Pseudomonas putida PP_0695 – Uncharacterized protein [Q88Q03]

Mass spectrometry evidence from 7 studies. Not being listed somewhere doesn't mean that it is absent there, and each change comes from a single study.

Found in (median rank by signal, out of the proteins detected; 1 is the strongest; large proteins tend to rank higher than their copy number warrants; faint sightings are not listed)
• cultured cells  no. 1400 of 2600 (5 studies, 620 to 2000)

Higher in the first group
• engineered Pseudomonas putida KT2440 strain grown in M9 minimal medium; p-coumarate added to D-alanine and L-malate vs D-alanine and L-malate alone: 3.7x (n=3)

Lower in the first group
• Pseudomonas putida KT2440 engineered strain 2595; 24 h vs 8 h in deepwell plates: quantified only in deepwell 8 h (n=3)
• Pseudomonas putida KT2440 engineered strain 2595; 48 h vs 8 h in deepwell plates: quantified only in deepwell 8 h (n=3)
• Pseudomonas putida KT2440 engineered strain 2595; 24 h vs 8 h in tubes: 8.7x (n=3)